Heart mitochondrial proteome after muscle-specific Ssbp1 knockout in 17-week-old mice (rows 1–342 of 684)

mtSSB, the product of Ssbp1, coats single-stranded mitochondrial DNA and is required to initiate mtDNA replication. Mice with Ssbp1 deleted in heart and skeletal muscle by muscle creatine kinase promoter-driven cre were compared with floxed controls lacking cre. Purified heart mitochondria were analysed at an age when cardiac mtDNA has fallen to a small fraction of normal.

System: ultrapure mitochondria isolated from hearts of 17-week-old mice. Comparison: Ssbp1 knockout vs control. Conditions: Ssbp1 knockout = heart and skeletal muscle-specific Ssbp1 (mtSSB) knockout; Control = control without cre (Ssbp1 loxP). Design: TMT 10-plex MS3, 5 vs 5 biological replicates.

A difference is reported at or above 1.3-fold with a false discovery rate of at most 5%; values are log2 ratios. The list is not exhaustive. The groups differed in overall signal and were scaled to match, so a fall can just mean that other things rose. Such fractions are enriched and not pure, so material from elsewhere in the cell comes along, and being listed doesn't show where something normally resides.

Of 1276 proteins tested, 320 were higher and 364 lower in “Ssbp1 knockout” than in “Control”.

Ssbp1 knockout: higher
Mthfd2 (Bifunctional methylenetetrahydrofolate dehydrogenase/cyclohydrolase, mitochondrial): +4.5; Pycr1 (Pyrroline-5-carboxylate reductase 1, mitochondrial): +4.1; Aldh18a1 (Delta-1-pyrroline-5-carboxylate synthase): +3.9; Grpel2 (GrpE protein homolog 2, mitochondrial): +3.7; Maoa (Amine oxidase [flavin-containing] A): +3.7; Mthfd1l (Monofunctional C1-tetrahydrofolate synthase, mitochondrial): +3.4; Pck2 (Phosphoenolpyruvate carboxykinase [GTP], mitochondrial): +3.4; Lgals3 (Galectin-3): +3.3; Rars1 (Arginine--tRNA ligase, cytoplasmic): +3.0; Chchd10 (Coiled-coil-helix-coiled-coil-helix domain containing 10): +2.9; Cstb (Cystatin-B): +2.8; Cyb5r1 (NADH-cytochrome b5 reductase 1): +2.8; Dnajc15 (DnaJ homolog subfamily C member 15): +2.8; Shmt2 (Serine hydroxymethyltransferase, mitochondrial): +2.7; Aldh1l2 (Mitochondrial 10-formyltetrahydrofolate dehydrogenase): +2.6; Pdss2 (All trans-polyprenyl-diphosphate synthase PDSS2): +2.4; Lonp1 (Lon protease homolog, mitochondrial): +2.3; Pycr2 (Pyrroline-5-carboxylate reductase 2): +2.3.
Stbd1 (Starch-binding domain-containing protein 1): +2.2; Trnt1 (CCA tRNA nucleotidyltransferase 1, mitochondrial): +2.2; Comtd1 (Catechol O-methyltransferase domain-containing protein 1): +2.2; Gars1 (Glycine--tRNA ligase): +2.2; Bax (Apoptosis regulator BAX): +2.1; Ckmt1 (Creatine kinase U-type, mitochondrial): +2.1; Vcp (Transitional endoplasmic reticulum ATPase): +2.1; Pdss1 (All trans-polyprenyl-diphosphate synthase PDSS1): +2.0; Acot2 (Acyl-coenzyme A thioesterase 2, mitochondrial): +2.0; Aldh1b1 (Aldehyde dehydrogenase X, mitochondrial): +2.0; Afg3l1 (Mitochondrial inner membrane m-AAA protease component AFG3L1): +1.9; Ptms (Parathymosin): +1.9; Pisd (Phosphatidylserine decarboxylase proenzyme, mitochondrial): +1.8; Rexo2 (Oligoribonuclease, mitochondrial): +1.8; Hax1 (HCLS1-associated protein X-1): +1.8; Ghitm (Growth hormone-inducible transmembrane protein): +1.8; Mtnap1 (Mitochondrial nucleoid-associated protein 1): +1.8; Polrmt (DNA-directed RNA polymerase, mitochondrial): +1.8.
Gsto1 (Glutathione S-transferase omega-1): +1.7; Rtn4 (Reticulon-4): +1.7; Map1b/Map1a (Microtubule-associated protein 1B): +1.7; Hebp1 (Heme-binding protein 1): +1.7; Nme6 (Nucleoside diphosphate kinase 6): +1.7; Stoml2 (Stomatin-like protein 2, mitochondrial): +1.7; Pecam1 (Platelet endothelial cell adhesion molecule): +1.7; Mif (Macrophage migration inhibitory factor): +1.6; Ptrh1 (Probable peptidyl-tRNA hydrolase): +1.6; Micu1 (Calcium uptake protein 1, mitochondrial): +1.6; Cdv3 (Protein CDV3): +1.6; Cyb5r3 (NADH-cytochrome b5 reductase 3): +1.5; Hspe1 (10 kDa heat shock protein, mitochondrial): +1.5; Ppia (Peptidyl-prolyl cis-trans isomerase A): +1.5; Cast (Calpastatin): +1.5; Pnpo (Pyridoxine-5'-phosphate oxidase): +1.5; Chchd4 (Mitochondrial intermembrane space import and assembly protein 40): +1.5; Trit1 (tRNA dimethylallyltransferase): +1.5.
Acot9/Acot10 (Acyl-coenzyme A thioesterase 9, mitochondrial): +1.5; Acyp1 (Acylphosphatase-1): +1.5; Hddc2 (5'-deoxynucleotidase HDDC2): +1.5; Htatip2 (Protein HTATIP2): +1.5; Hibadh (3-hydroxyisobutyrate dehydrogenase, mitochondrial): +1.5; Antkmt (Adenine nucleotide translocase lysine N-methyltransferase): +1.4; Afg3l2 (Mitochondrial inner membrane m-AAA protease component AFG3L2): +1.4; Twnk (Twinkle mtDNA helicase): +1.4; Them4 (Acyl-coenzyme A thioesterase THEM4): +1.4; Mcu (Calcium uniporter protein, mitochondrial): +1.4; Atad3a (ATPase family AAA domain-containing protein 3A): +1.4; Cyp27a1 (Sterol 26-hydroxylase, mitochondrial): +1.4; Ptges2 (Prostaglandin E synthase 2): +1.4; Cyb5b (Cytochrome b5 type B): +1.4; Pusl1 (tRNA pseudouridine synthase-like 1): +1.4; Sod1 (Superoxide dismutase [Cu-Zn]): +1.3; Immp1l (Mitochondrial inner membrane protease subunit 1): +1.3; Htra2 (Serine protease HTRA2, mitochondrial): +1.3.
Cox17 (Cytochrome c oxidase copper chaperone): +1.3; Timm8a1 (Mitochondrial import inner membrane translocase subunit Tim8 A): +1.3; Mtres1 (Mitochondrial transcription rescue factor 1): +1.3; Snap29 (Synaptosomal-associated protein 29): +1.2; Gtpbp6 (Putative GTP-binding protein 6): +1.2; Clpx (ATP-dependent clpX-like chaperone, mitochondrial): +1.2; Lyrm2 (LYR motif-containing protein 2): +1.2; Gpsm1 (G-protein-signaling modulator 1): +1.2; Slc25a5 (ADP/ATP translocase 2): +1.2; Chchd5 (Coiled-coil-helix-coiled-coil-helix domain-containing protein 5): +1.2; Hpdl (4-hydroxyphenylpyruvate dioxygenase-like protein): +1.2; Hspa9 (Stress-70 protein, mitochondrial): +1.2; Pam16 (Mitochondrial import inner membrane translocase subunit TIM16): +1.2; Gfer (FAD-linked sulfhydryl oxidase ALR): +1.2; Diablo (Diablo IAP-binding mitochondrial protein): +1.2; Fam210b (Protein FAM210B, mitochondrial): +1.2; Nqo1 (NAD(P)H dehydrogenase [quinone] 1): +1.2; Chchd2 (Coiled-coil-helix-coiled-coil-helix domain-containing protein 2): +1.2.
Pgam5 (Serine/threonine-protein phosphatase PGAM5, mitochondrial): +1.1; Spryd4 (SPRY domain-containing protein 4): +1.1; Surf1 (Surfeit locus protein 1): +1.1; Ndufaf6 (NADH dehydrogenase (ubiquinone) complex I, assembly factor 6): +1.1; Metap1d (Methionine aminopeptidase 1D, mitochondrial): +1.1; Hk1 (Hexokinase-1): +1.1; Oxa1l (Mitochondrial inner membrane protein OXA1L): +1.1; Yars2 (Tyrosine--tRNA ligase, mitochondrial): +1.1; Coq8b (Atypical kinase COQ8B, mitochondrial): +1.1; Gk (Glycerol kinase): +1.1; Tfb1m (Dimethyladenosine transferase 1, mitochondrial): +1.1; Txndc5 (Thioredoxin domain-containing protein 5): +1.1; Gpx4 (Phospholipid hydroperoxide glutathione peroxidase GPX4): +1.1; C1qbp (Complement component 1 Q subcomponent-binding protein, mitochondrial): +1.1; Hspd1 (60 kDa heat shock protein, mitochondrial): +1.0; Lap3 (Cytosol aminopeptidase): +1.0; Pa2g4 (Proliferation-associated protein 2G4): +1.0; Ak2 (Adenylate kinase 2, mitochondrial): +1.0.
Acsf2 (Medium-chain acyl-CoA ligase ACSF2, mitochondrial): +1.0; Clpb (Mitochondrial disaggregase): +1.0; Chchd6 (MICOS complex subunit Mic25): +1.0; Cycs (Cytochrome c, somatic): +1.0; Grpel1 (GrpE protein homolog 1, mitochondrial): +1.0; Triap1 (TP53-regulated inhibitor of apoptosis 1): +1.0; Suclg2 (Succinate--CoA ligase [GDP-forming] subunit beta, mitochondrial): +1.0; Spg7 (Mitochondrial inner membrane m-AAA protease component paraplegin): +1.0; Cdk5rap1 (Mitochondrial tRNA methylthiotransferase CDK5RAP1): +1.0; Rab7a (Ras-related protein Rab-7a): +1.0; Coq4 (Ubiquinone biosynthesis protein COQ4 homolog, mitochondrial): +1.0; Pde12 (2',5'-phosphodiesterase 12): +1.0; Pmpca (Mitochondrial-processing peptidase subunit alpha): +1.0; Poldip2 (Polymerase delta-interacting protein 2): +1.0; Rps17 (Small ribosomal subunit protein eS17): +1.0; Pnpla8 (Calcium-independent phospholipase A2-gamma): +1.0; Cox14 (Cytochrome c oxidase assembly protein COX14): +0.9; Sco2 (Protein SCO2 homolog, mitochondrial): +0.9.
Rmdn1 (Regulator of microtubule dynamics protein 1): +0.9; Sdhaf3 (Succinate dehydrogenase assembly factor 3, mitochondrial): +0.9; Ethe1 (Persulfide dioxygenase ETHE1, mitochondrial): +0.9; Timm10 (Mitochondrial import inner membrane translocase subunit Tim10): +0.9; Nfu1 (NFU1 iron-sulfur cluster scaffold homolog, mitochondrial): +0.9; Gls (Glutaminase kidney isoform, mitochondrial): +0.9; Fdxr (NADPH:adrenodoxin oxidoreductase, mitochondrial): +0.9; Mtg1 (Mitochondrial ribosome-associated GTPase 1): +0.9; Coa8 (Cytochrome c oxidase assembly factor 8): +0.9; Ogdh (2-oxoglutarate dehydrogenase complex component E1): +0.9; Cobll1 (Cordon-bleu protein-like 1): +0.9; Fdx2 (Ferredoxin-2, mitochondrial): +0.9; Timm13 (Mitochondrial import inner membrane translocase subunit Tim13): +0.9; Sdhaf2 (Succinate dehydrogenase assembly factor 2, mitochondrial): +0.9; Kifc3 (Kinesin-like protein KIFC3): +0.9; Gsr (Glutathione reductase, mitochondrial): +0.9; Slmap (Sarcolemmal membrane-associated protein): +0.9; Ccdc90b (Coiled-coil domain-containing protein 90B, mitochondrial): +0.9.
Nudt8 (Mitochondrial coenzyme A diphosphatase NUDT8): +0.9; Prelid3b (PRELI domain containing protein 3B): +0.8; Nsun4 (5-cytosine rRNA methyltransferase NSUN4): +0.8; Hdhd3 (Haloacid dehalogenase-like hydrolase domain-containing protein 3): +0.8; Mix23 (Protein MIX23): +0.8; Acot7 (Cytosolic acyl coenzyme A thioester hydrolase): +0.8; Card19 (Caspase recruitment domain-containing protein 19): +0.8; Maip1 (m-AAA protease-interacting protein 1, mitochondrial): +0.8; Nol3 (Nucleolar protein 3): +0.8; Hccs (Holocytochrome c-type synthase): +0.8; Letm1 (Mitochondrial proton/calcium exchanger protein): +0.8; Pmpcb (Mitochondrial-processing peptidase subunit beta): +0.8; Fhit (Bis(5'-adenosyl)-triphosphatase): +0.8; Cox6a1 (Cytochrome c oxidase subunit 6A1, mitochondrial): +0.8; Ncbp2as2 (Ncbp2 antisense 2 (head to head)): +0.8; Idh3g (Isocitrate dehydrogenase [NAD] subunit gamma 1, mitochondrial): +0.8; Idh3b (Isocitrate dehydrogenase [NAD] subunit, mitochondrial): +0.8; Ttc19 (Tetratricopeptide repeat protein 19, mitochondrial): +0.8.
Pcbd2 (Pterin-4-alpha-carbinolamine dehydratase 2): +0.8; Pdk3 ([Pyruvate dehydrogenase (acetyl-transferring)] kinase isozyme 3, mitochondrial): +0.8; Timm29 (Mitochondrial import inner membrane translocase subunit Tim29): +0.8; Sars1 (Serine--tRNA ligase, cytoplasmic): +0.8; Txnrd2 (Thioredoxin reductase 2, mitochondrial): +0.8; Ptrh2 (Peptidyl-tRNA hydrolase 2, mitochondrial): +0.8; Tsfm (Elongation factor Ts, mitochondrial): +0.8; Fam136a (Protein FAM136A): +0.8; Sirt4 (NAD-dependent protein lipoamidase sirtuin-4, mitochondrial): +0.8.

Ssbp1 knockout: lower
Ndufa1 (NADH dehydrogenase [ubiquinone] 1 alpha subcomplex subunit 1): -4.2; Cox6a2 (Cytochrome c oxidase subunit 6A2, mitochondrial): -4.0; Ssbp1 (Single-stranded DNA-binding protein, mitochondrial): -4.0; Ndufa7 (NADH dehydrogenase [ubiquinone] 1 alpha subcomplex subunit 7): -3.8; Ndufb4 (NADH dehydrogenase [ubiquinone] 1 beta subcomplex subunit 4): -3.8; Ndufb1 (NADH dehydrogenase [ubiquinone] 1 beta subcomplex subunit 1): -3.7; Ndufs5 (NADH dehydrogenase [ubiquinone] iron-sulfur protein 5): -3.6; Ndufa2 (NADH dehydrogenase [ubiquinone] 1 alpha subcomplex subunit 2): -3.6; Uqcrq (Cytochrome b-c1 complex subunit 8): -3.5; Uqcrc2 (Cytochrome b-c1 complex subunit 2, mitochondrial): -3.5.
Ndufa6 (NADH dehydrogenase [ubiquinone] 1 alpha subcomplex subunit 6): -3.4; D2hgdh (D-2-hydroxyglutarate dehydrogenase, mitochondrial): -3.4; Ndufa12 (NADH dehydrogenase [ubiquinone] 1 alpha subcomplex subunit 12): -3.3; Ndufb8 (NADH dehydrogenase [ubiquinone] 1 beta subcomplex subunit 8, mitochondrial): -3.3; Ndufs1 (NADH-ubiquinone oxidoreductase 75 kDa subunit, mitochondrial): -3.3; Ndufs4 (NADH dehydrogenase [ubiquinone] iron-sulfur protein 4, mitochondrial): -3.3; Uqcrb (Cytochrome b-c1 complex subunit 7): -3.3; Uqcr11 (Cytochrome b-c1 complex subunit 10): -3.3; Ndufs6 (NADH dehydrogenase [ubiquinone] iron-sulfur protein 6, mitochondrial): -3.2; Ndufb3 (NADH dehydrogenase [ubiquinone] 1 beta subcomplex subunit 3): -3.2.
Cox6b1 (Cytochrome c oxidase subunit 6B1): -3.2; Ndufc2 (NADH dehydrogenase [ubiquinone] 1 subunit C2): -3.1; Uqcrfs1 (Cytochrome b-c1 complex subunit Rieske, mitochondrial): -3.1; Ndufb9 (NADH dehydrogenase [ubiquinone] 1 beta subcomplex subunit 9): -3.1; Cox6c (Cytochrome c oxidase subunit 6C): -3.1; Plin5 (Perilipin-5): -3.0; Ndufa13 (NADH dehydrogenase [ubiquinone] 1 alpha subcomplex subunit 13): -3.0; Ndufb6 (NADH dehydrogenase [ubiquinone] 1 beta subcomplex subunit 6): -2.9; Tspear (Thrombospondin-type laminin G domain and EAR repeat-containing protein): -2.9; Mtnd4 (NADH-ubiquinone oxidoreductase chain 4): -2.8.
Ndufv1 (NADH dehydrogenase [ubiquinone] flavoprotein 1, mitochondrial): -2.8; Uqcc3 (Ubiquinol-cytochrome-c reductase complex assembly factor 3): -2.8; Uqcrc1 (Cytochrome b-c1 complex subunit 1, mitochondrial): -2.8; Ndufb7 (NADH dehydrogenase [ubiquinone] 1 beta subcomplex subunit 7): -2.8; Cox7a1 (Cytochrome c oxidase subunit 7A1, mitochondrial): -2.8; Ppm1k (Protein phosphatase Mn(2+)-dependent 1K): -2.7; Ndufs3 (NADH dehydrogenase [ubiquinone] iron-sulfur protein 3, mitochondrial): -2.6; Ndufv2 (NADH dehydrogenase [ubiquinone] flavoprotein 2, mitochondrial): -2.5; Ndufs7 (NADH dehydrogenase [ubiquinone] iron-sulfur protein 7, mitochondrial): -2.5; Ndufa9 (NADH dehydrogenase [ubiquinone] 1 alpha subcomplex subunit 9, mitochondrial): -2.5.
Tnni3 (Troponin I, cardiac muscle): -2.5; Ndufa5 (NADH dehydrogenase [ubiquinone] 1 alpha subcomplex subunit 5): -2.5; Ndufa11 (NADH dehydrogenase [ubiquinone] 1 alpha subcomplex subunit 11): -2.5; Cox5b (Cytochrome c oxidase subunit 5B, mitochondrial): -2.4; Ndufs8 (NADH dehydrogenase [ubiquinone] iron-sulfur protein 8, mitochondrial): -2.4; Ndufa10 (NADH dehydrogenase [ubiquinone] 1 alpha subcomplex subunit 10, mitochondrial): -2.4; H1-0 (Histone H1.0): -2.3; Ndufb11 (NADH dehydrogenase [ubiquinone] 1 beta subcomplex subunit 11, mitochondrial): -2.2; Tpm3 (Tropomyosin 3, gamma): -2.2; Hrc (Histidine rich calcium binding protein): -2.2.
Tnnt2 (Troponin T, cardiac muscle): -2.2; Myl4 (Myosin light chain 4): -2.1; Mtco2 (Cytochrome c oxidase subunit 2): -2.1; Nppa (Natriuretic peptides A): -2.1; Myh6 (Myosin-6): -2.1; Ndufa4 (Cytochrome c oxidase subunit NDUFA4): -2.0; Ndufb5 (NADH dehydrogenase [ubiquinone] 1 beta subcomplex subunit 5, mitochondrial): -2.0; Tpm1 (Tropomyosin alpha-1 chain): -2.0; Tnnc1 (Troponin C, slow skeletal and cardiac muscles): -2.0; Coq10a (Coenzyme Q-binding protein COQ10 homolog B, mitochondrial): -2.0.
Ndufa8 (NADH dehydrogenase [ubiquinone] 1 alpha subcomplex subunit 8): -2.0; Cox7c (Cytochrome c oxidase subunit 7C, mitochondrial): -2.0; Mybpc3 (Myosin-binding protein C, cardiac-type): -2.0; Ndufs2 (NADH dehydrogenase [ubiquinone] iron-sulfur protein 2, mitochondrial): -1.9; H3-3a/H3c2/H3c1/… (Histone H3.3): -1.9; Plin3 (Perilipin-3): -1.9; Atp5mj (ATP synthase F(0) complex subunit j, mitochondrial): -1.9; Myom1 (Myomesin-1): -1.9; Gcat (2-amino-3-ketobutyrate coenzyme A ligase, mitochondrial): -1.9; Ndufb10 (NADH dehydrogenase [ubiquinone] 1 beta subcomplex subunit 10): -1.8.
Fyco1 (FYVE and coiled-coil domain-containing protein 1): -1.8; Cox5a (Cytochrome c oxidase subunit 5A, mitochondrial): -1.8; Myom2 (Myomesin 2): -1.8; Myh3 (Myosin-3): -1.8; Myoz2 (Myozenin-2): -1.8; Acox1 (Peroxisomal acyl-coenzyme A oxidase 1): -1.7; Obscn (Obscurin): -1.7; Scp2 (Sterol carrier protein 2): -1.7; Igbp1/Igbp1b (Immunoglobulin-binding protein 1): -1.7; Tmod1 (Tropomodulin-1): -1.7.
Cdh13 (Cadherin-13): -1.7; Slirp (SRA stem-loop-interacting RNA-binding protein, mitochondrial): -1.7; Cox4i1 (Cytochrome c oxidase subunit 4 isoform 1, mitochondrial): -1.7; Pet100 (Protein PET100 homolog, mitochondrial): -1.7; Myl3 (Myosin light chain 3): -1.7; Ndufa3 (NADH dehydrogenase [ubiquinone] 1 alpha subcomplex subunit 3): -1.7; Apoh (Beta-2-glycoprotein 1): -1.6; Ldb3 (LIM domain-binding protein 3): -1.6; Cox7a2 (Cytochrome c oxidase subunit 7A2, mitochondrial): -1.6; Anxa11 (Annexin A11): -1.6.
H1-3/H1-2 (Histone H1.3): -1.6; Acad11 (Acyl-CoA dehydrogenase family member 11): -1.6; Tfam (Transcription factor A, mitochondrial): -1.6; H2bc12/H2bc4/H2bc9/… (Histone H2B type 1-K): -1.6; Lrpprc (Leucine-rich PPR motif-containing protein, mitochondrial): -1.6; Abat (4-aminobutyrate aminotransferase, mitochondrial): -1.5; Nebl (Nebulette): -1.5; Tfb2m (Dimethyladenosine transferase 2, mitochondrial): -1.5; Hist1h2ap/Hist1h2ao/Hist1h2an/… (Histone H2A type 1-P): -1.5; Ezr (Ezrin): -1.5.
Cavin4 (Caveolae-associated protein 4): -1.5; Mrps21 (Small ribosomal subunit protein bS21m): -1.4; Uqcr10 (Cytochrome b-c1 complex subunit 9): -1.4; Atp5mk (ATP synthase F(0) complex subunit k, mitochondrial): -1.4; H4c1 (Histone H4): -1.4; Col6a1 (Collagen alpha-1(VI) chain): -1.4; Ivd (Isovaleryl-CoA dehydrogenase, mitochondrial): -1.4; Hsd17b4 (Peroxisomal multifunctional enzyme type 2): -1.4; Ehd1 (EH domain-containing protein 1): -1.4; Crip2 (Cysteine-rich protein 2): -1.4.
Lamc1 (Laminin subunit gamma-1): -1.4; Srl (Sarcalumenin): -1.4; Gja1 (Gap junction alpha-1 protein): -1.4; Cavin1 (Caveolae-associated protein 1): -1.3; Myl2 (Myosin regulatory light chain 2, ventricular/cardiac muscle isoform): -1.3; Trak1 (Trafficking kinesin-binding protein 1): -1.3; Pgls (6-phosphogluconolactonase): -1.3; Mrpl17 (Large ribosomal subunit protein bL17m): -1.3; Tmem65 (Transmembrane protein 65): -1.3; Mrpl45 (Large ribosomal subunit protein mL45): -1.3.
Map7d1 (MAP7 domain-containing protein 1): -1.3; Tagln (Transgelin): -1.3; Jph2 (Junctophilin-2): -1.3; Mrpl9 (Large ribosomal subunit protein bL9m): -1.3; Acaa1a/Acaa1b (3-ketoacyl-CoA thiolase A, peroxisomal): -1.3; Mrps18a (Large ribosomal subunit protein mL66): -1.3; Ndufv3 (NADH:ubiquinone oxidoreductase core subunit V3): -1.3; Hnrnpa2b1 (Heterogeneous nuclear ribonucleoproteins A2/B1): -1.3; Mrpl33 (Large ribosomal subunit protein bL33m): -1.2; Fgb (Fibrinogen beta chain): -1.2.
Mrpl18 (Large ribosomal subunit protein uL18m): -1.2; Mrps11 (Small ribosomal subunit protein uS11m): -1.2; Pabpc1 (Polyadenylate-binding protein 1): -1.2; Lamb1 (Laminin subunit beta-1): -1.2; Capza2/Capza1 (F-actin-capping protein subunit alpha-2): -1.2; Rmdn3 (Regulator of microtubule dynamics protein 3): -1.2; Pdlim5 (PDZ and LIM domain protein 5): -1.2; Pam (Peptidyl-glycine alpha-amidating monooxygenase): -1.2; Lmna (Prelamin-A/C): -1.2; Casq2 (Calsequestrin-2): -1.2.
Mrps5 (Small ribosomal subunit protein uS5m): -1.2; Apoa2 (Apolipoprotein A-II): -1.2; Map2k4 (Dual specificity mitogen-activated protein kinase kinase 4): -1.2; Prdx2 (Peroxiredoxin-2): -1.1; Mtatp8 (ATP synthase F(0) complex subunit 8): -1.1; Mrpl51 (Large ribosomal subunit protein mL51): -1.1; Gadd45gip1 (Large ribosomal subunit protein mL64): -1.1; H1-5 (Histone H1.5): -1.1; Mrpl57 (Large ribosomal subunit protein mL63): -1.1; Mrpl11 (Large ribosomal subunit protein uL11m): -1.1.
Psmd9 (26S proteasome non-ATPase regulatory subunit 9): -1.1; Krt19 (Keratin, type I cytoskeletal 19): -1.1; Mrpl58 (Large ribosomal subunit protein mL62): -1.1; Lama2 (Laminin subunit alpha-2): -1.1; Myh11 (Myosin-11): -1.1; Mrps14 (Small ribosomal subunit protein uS14m): -1.1; Csrp3 (Cysteine and glycine-rich protein 3): -1.1; Hnrnpa1 (Heterogeneous nuclear ribonucleoprotein A1): -1.1; Fga (Fibrinogen alpha chain): -1.1; Dut (Deoxyuridine 5'-triphosphate nucleotidohydrolase): -1.1.
Mrpl27 (Large ribosomal subunit protein bL27m): -1.1; Actn2 (Alpha-actinin-2): -1.1; Ak1 (Adenylate kinase isoenzyme 1): -1.1; Lmnb1 (Lamin-B1): -1.1; Mrpl55 (Large ribosomal subunit protein mL55): -1.0; Ppp1r12b (Protein phosphatase 1 regulatory subunit 12B): -1.0; Vcl (Vinculin): -1.0; Mmut (Methylmalonyl-CoA mutase, mitochondrial): -1.0; Atp2a2 (Sarcoplasmic/endoplasmic reticulum calcium ATPase 2): -1.0; Mrpl44 (Large ribosomal subunit protein mL44): -1.0.
Pdk2 ([Pyruvate dehydrogenase (acetyl-transferring)] kinase isozyme 2, mitochondrial): -1.0.

Complex I, complex III and complex IV subunits drop sharply, including the heart-type isoform Cox6a2, in line with the collapse of mtDNA-encoded respiratory chain components. Induced proteins include one-carbon and proline synthesis enzymes, Pck2, Lonp1 and the creatine kinase isoform Ckmt1, pointing to a strong mitochondrial stress response in the failing tissue. Mitochondrial preparations from heart carry some sarcomeric and blood-derived proteins, so changes in such non-mitochondrial proteins should be read cautiously.